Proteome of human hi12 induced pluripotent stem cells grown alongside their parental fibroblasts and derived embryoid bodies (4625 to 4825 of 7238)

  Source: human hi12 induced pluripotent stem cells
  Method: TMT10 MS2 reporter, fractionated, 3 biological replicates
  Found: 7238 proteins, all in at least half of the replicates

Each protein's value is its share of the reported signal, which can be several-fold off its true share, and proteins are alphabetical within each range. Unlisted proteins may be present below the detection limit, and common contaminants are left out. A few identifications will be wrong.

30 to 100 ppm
Protein AAR2 homolog (AAR2); Acyl-CoA-binding domain-containing protein 5 (ACBD5); Malonate--CoA ligase ACSF3, mitochondrial (ACSF3); A-kinase anchor protein 11 (AKAP11); Ankyrin repeat domain-containing protein 50 (ANKRD50); Anoctamin-6 (ANO6); Apolipoprotein D (APOD); ADP-ribosylation factor 4 (ARF4); Actin-related protein 2/3 complex subunit 1A (ARPC1A); Serine/threonine-protein kinase ATR (ATR); 2-oxoisovalerate dehydrogenase subunit alpha, mitochondrial (BCKDHA); 2-oxoisovalerate dehydrogenase subunit beta, mitochondrial (BCKDHB); Serine/threonine-protein kinase B-raf (BRAF).
Cell adhesion molecule 1 (CADM1); Calpain-6 (CAPN6); Caspase-4 (CASP4); Centromere protein K (CENPK); Centrosomal protein of 76 kDa (CEP76); Ceramide synthase 2 (CERS2); Liver carboxylesterase 1 (CES1); N-chimaerin (CHN1); ATP-dependent Clp protease proteolytic subunit, mitochondrial (CLPP); COMM domain-containing protein 4 (COMMD4); 2-methoxy-6-polyprenyl-1,4-benzoquinol methylase, mitochondrial (COQ5); Coenzyme Q6, monooxygenase (COQ6); Coronin-2A (CORO2A).
Protein disulfide isomerase CRELD1 (CRELD1); Beta/gamma crystallin domain-containing protein 2 (CRYBG2); Casein kinase I isoform gamma-1 (CSNK1G1/CSNK1G3); Dynactin subunit 5 (DCTN5); Putative ATP-dependent DNA helicase DDX12 (DDX12P); Deoxyguanosine kinase, mitochondrial (DGUOK); Dihydroorotate dehydrogenase (quinone), mitochondrial (DHODH); DNA replication ATP-dependent helicase/nuclease DNA2 (DNA2); Deoxynucleotidyltransferase terminal-interacting protein 1 (DNTTIP1); Dedicator of cytokinesis protein 10 (DOCK10); Probable E3 ubiquitin-protein ligase DTX2 (DTX2); EH domain-containing protein 3 (EHD3); EARP and GARP complex-interacting protein 1 (EIPR1).
ER membrane protein complex subunit 10 (EMC10); Exosome complex component RRP46 (EXOSC5); Fatty acid-binding protein, brain (FABP7); FAS-associated death domain protein (FADD); Protein FAM107B (FAM107B); FK506-binding protein-like (FKBPL); Ketosamine-3-kinase (FN3KRP); Alpha-(1,6)-fucosyltransferase (FUT8); Ganglioside-induced differentiation-associated protein 2 (GDAP2); Glucose-induced degradation protein 8 homolog (GID8); G protein pathway suppressor 2 (GPS2); Genetic suppressor element 1 (GSE1); Glutathione S-transferase theta-2B (GSTT2B/GSTT2).
Histone H1.1 (H1-1); Guanosine-3',5'-bis(diphosphate) 3'-pyrophosphohydrolase MESH1 (HDDC3); Holliday junction recognition protein (HJURP); Inhibitor of Bruton tyrosine kinase (IBTK); Interleukin-17 receptor D (IL17RD); U3 small nucleolar ribonucleoprotein protein IMP3 (IMP3); Inositol polyphosphate-5-phosphatase A (INPP5A); Integrator complex subunit 8 (INTS8); Importin-8 (IPO8); KAT8 regulatory NSL complex subunit 3 (KANSL3); Kelch repeat and BTB domain-containing protein 7 (KBTBD7); Kelch repeat and BTB domain-containing protein 8 (KBTBD8); E3 SUMO-protein ligase KIAA1586 (KIAA1586).
Kelch-like protein 9 (KLHL9/KLHL13); Glutathione S-transferase LANCL1 (LANCL1); VIP36-like protein (LMAN2L); Low-density lipoprotein receptor-related protein 6 (LRP6); Leucine-rich repeat-containing protein 57 (LRRC57); Volume-regulated anion channel subunit LRRC8E (LRRC8E); Complex III assembly factor LYRM7 (LYRM7); MAP kinase-activated protein kinase 2 (MAPKAPK2); E3 ubiquitin-protein ligase MARCHF7 (MARCHF7); Mitochondrial antiviral-signaling protein (MAVS); Mapk-regulated corepressor-interacting protein 1 (MCRIP1); Mediator of RNA polymerase II transcription subunit 12 (MED12); rRNA N(6)-adenosine-methyltransferase METTL5 (METTL5).
Calcium uptake protein 2, mitochondrial (MICU2); Calcium uptake protein 3, mitochondrial (MICU3); Misshapen-like kinase 1 (MINK1); Protein MIS12 homolog (MIS12); E3 ubiquitin-protein ligase makorin-2 (MKRN2); Molybdenum cofactor biosynthesis protein 1 (MOCS1); MORC family CW-type zinc finger protein 3 (MORC3); MORF4 family-associated protein 1 (MRFAP1); Large ribosomal subunit protein uL4m (MRPL4); Large ribosomal subunit protein mL51 (MRPL51); Large ribosomal subunit protein mL63 (MRPL57); Small ribosomal subunit protein bS16m (MRPS16); Small ribosomal subunit protein mS40 (MRPS18B).
5-taurinomethyluridine-[tRNA] synthase subunit MTO1, mitochondrial (MTO1); Neurobeachin-like protein 2 (NBEAL2); NADH dehydrogenase [ubiquinone] 1 beta subcomplex subunit 4 (NDUFB4); NADH dehydrogenase [ubiquinone] iron-sulfur protein 6, mitochondrial (NDUFS6); Nucleoside diphosphate kinase 6 (NME6); Nitric oxide-associated protein 1 (NOA1); NEDD8 ultimate buster 1 (NUB1); Diphosphoinositol polyphosphate phosphohydrolase 2 (NUDT4); Numb-like protein (NUMBL); Opioid growth factor receptor (OGFR); Alpha-1-acid glycoprotein 2 (ORM2/ORM1); Beta-parvin (PARVB); PAS domain-containing serine/threonine-protein kinase (PASK).
Polycomb group RING finger protein 6 (PCGF6); Pericentrin (PCNT); E3 ubiquitin-protein ligase PDZRN3 (PDZRN3); Phytanoyl-CoA hydroxylase-interacting protein-like (PHYHIPL/PHYHIP); E3 ubiquitin-protein ligase Praja-1 (PJA1); Pyruvate kinase PKLR (PKLR); Plakophilin-3 (PKP3); Pleckstrin homology domain-containing family A member 7 (PLEKHA7); Pleckstrin homology domain-containing family F member 1 (PLEKHF1); Pleckstrin homology domain-containing family M member 2 (PLEKHM2); DNA-directed RNA polymerase I subunit RPA34 (POLR1G); DNA-directed RNA polymerase III subunit RPC8 (POLR3H); POU domain, class 2, transcription factor 1 (POU2F1).
Peptidyl-prolyl cis-trans isomerase-like 3 (PPIL3); Protein phosphatase 1F (PPM1F); Serine/threonine-protein phosphatase 2A catalytic subunit beta isoform (PPP2CB); Serine/threonine-protein phosphatase 6 regulatory subunit 1 (PPP6R1); Guanine nucleotide-exchange factor SEC12 (PREB); Protein arginine N-methyltransferase 9 (PRMT9); Pre-mRNA-processing factor 40 homolog B (PRPF40B); Exopolyphosphatase PRUNE1 (PRUNE1); Tyrosine-protein phosphatase non-receptor type 9 (PTPN9); tRNA pseudouridine synthase Pus10 (PUS10); Glutaminyl-peptide cyclotransferase-like protein (QPCTL); Rab11 family-interacting protein 5 (RAB11FIP5); Ras-related protein Rab-39B (RAB39B).
Ras-related protein Rab-3C (RAB3C); Ras-related protein Rab-43 (RAB43); RNA guanine-N7 methyltransferase activating subunit (RAMAC/RAMACL); Ras-related protein Rap-2c (RAP2C); Ras association domain-containing protein 8 (RASSF8); RAD50-interacting protein 1 (RINT1); Ribosomal oxygenase 1 (RIOX1); E3 ubiquitin-protein transferase RMND5A (RMND5A); Ribulose-phosphate 3-epimerase (RPE/RPEL1); Ribose-5-phosphate isomerase (RPIA); Active regulator of SIRT1 (RPS19BP1); Small ribosomal subunit protein eS27 (RPS27); Sal-like protein 1 (SALL1).
Sal-like protein 3 (SALL3); Secretory carrier-associated membrane protein 1 (SCAMP1); Secretory carrier-associated membrane protein 2 (SCAMP2); Saccharopine dehydrogenase-like oxidoreductase (SCCPDH); Selenocysteine lyase (SCLY); Syndecan-4 (SDC4); Syntenin-1 (SDCBP); Stromal cell-derived factor 2-like protein 1 (SDF2L1); Sentrin-specific protease 2 (SENP2); Nucleotide exchange factor SIL1 (SIL1); Apoptosis regulatory protein Siva (SIVA1); Homeobox protein SIX4 (SIX4); Solute carrier family 25 member 32 (SLC25A32).
snRNA-activating protein complex subunit 3 (SNAPC3); Sorting nexin-30 (SNX30); Sorting nexin-8 (SNX8); Ankyrin repeat domain-containing protein SOWAHC (SOWAHC); StAR-related lipid transfer protein 7, mitochondrial (STARD7); SCL-interrupting locus protein (STIL); STE20/SPS1-related proline-alanine-rich protein kinase (STK39); Sulfite oxidase, mitochondrial (SUOX); Synaptojanin-2 (SYNJ2); Transcription initiation factor TFIID subunit 12 (TAF12); Transgelin-3 (TAGLN3); TBC1 domain family member 24 (TBC1D24); Transcription factor AP-4 (TFAP4).
Transcription factor E3 (TFE3); Transforming growth factor-beta receptor-associated protein 1 (TGFBRAP1); Serine/threonine-protein kinase tousled-like 2 (TLK2); Transmembrane protein 11, mitochondrial (TMEM11); Protein disulfide-isomerase TMX3 (TMX3); Trafficking protein particle complex subunit 2-like protein (TRAPPC2L); Tuftelin (TUFT1); Thioredoxin reductase 2, mitochondrial (TXNRD2); Thymidine phosphorylase (TYMP); Ubiquitin-associated and SH3 domain-containing protein B (UBASH3B); Ubiquitin-conjugating enzyme E2 T (UBE2T); Ubinuclein-2 (UBN2); Ubiquitin-fold modifier 1 (UFM1).
Uridine phosphorylase 1 (UPP1); Upstream stimulatory factor 1 (USF1); Something about silencing protein 10 (UTP3); Histone demethylase UTY (UTY); Vacuolar protein sorting-associated protein 51 homolog (VPS51); Vacuolar protein sorting-associated protein 53 homolog (VPS53); von Willebrand factor A domain-containing protein 1 (VWA1); Exportin-6 (XPO6); Protein YIPF6 (YIPF6); rRNA N(6)-adenosine-methyltransferase ZCCHC4 (ZCCHC4); Zinc finger CCHC domain-containing protein 9 (ZCCHC9); AN1-type zinc finger protein 5 (ZFAND5); Zinc finger protein 114 (ZNF114).
Zinc finger protein 219 (ZNF219); Zinc finger protein 330 (ZNF330); Zinc finger protein 579 (ZNF579); Zinc finger protein 90 (ZNF90); E3 ubiquitin-protein ligase ZNRF2 (ZNRF2); Zinc finger SWIM domain-containing protein 8 (ZSWIM8).